**Lysophosphatidylcholine species in mouse retinal pigment epithelium**

Retinal pigment epithelium was dissected from the eyes of Pnpla6 flox/flox mice lacking the CreER transgene, which served as controls in a Pnpla6 knockout study. Lysophosphatidylcholines (LPC) are phosphatidylcholines that have lost one fatty acyl chain. They were quantified by targeted LC-MS/MS using multiple reaction monitoring.

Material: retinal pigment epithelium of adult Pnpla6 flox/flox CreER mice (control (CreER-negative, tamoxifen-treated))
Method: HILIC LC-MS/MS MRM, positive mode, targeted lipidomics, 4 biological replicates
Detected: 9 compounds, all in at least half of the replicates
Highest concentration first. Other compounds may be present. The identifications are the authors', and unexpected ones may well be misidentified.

1. LPC 16:0
2. LPC 18:0
3. LPC 18:1
4. LPC 18:2
5. LPC 22:6
6. LPC 20:4
7. LPC 22:5
8. LPC 20:5
9. LPC 18:3

The list covers this one lipid class and not the wider RPE lipidome.